Liver proteome of aged male mice after injection of young-plasma small extracellular vesicles

Male C57BL/6J mice aged 21 months received intravenous injections of small extracellular vesicles (sEVs) or PBS seven times over two weeks. The vesicles were isolated by ultracentrifugation from the plasma of 2-month-old male mice. Circulating sEVs carry microRNAs, and the study proposes that young-plasma vesicles raise PGC-1α, a master regulator of mitochondrial biogenesis, in aged tissues. Liver proteins from the two groups were compared with iTRAQ isobaric labelling.

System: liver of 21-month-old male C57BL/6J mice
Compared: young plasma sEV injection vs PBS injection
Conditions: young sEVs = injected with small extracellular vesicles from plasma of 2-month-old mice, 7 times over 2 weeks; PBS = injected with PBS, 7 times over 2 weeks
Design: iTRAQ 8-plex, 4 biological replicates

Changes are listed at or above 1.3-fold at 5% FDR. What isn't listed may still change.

Of 1792 proteins tested, 3 were higher and none lower in “young sEVs” than in “PBS”.

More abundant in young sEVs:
gene	protein_name	factor	replicates_agreeing
Eif4g2	Eukaryotic translation initiation factor 4 gamma 2	4.8-fold	4/4
Gbp2	Guanylate-binding protein 2	2.2-fold	4/4
Itm2b	Integral membrane protein 2B	2.2-fold	4/4

The proteins that rise include the translation initiation factor EIF4G2 (also called DAP5) and GBP2, an interferon-inducible GTPase.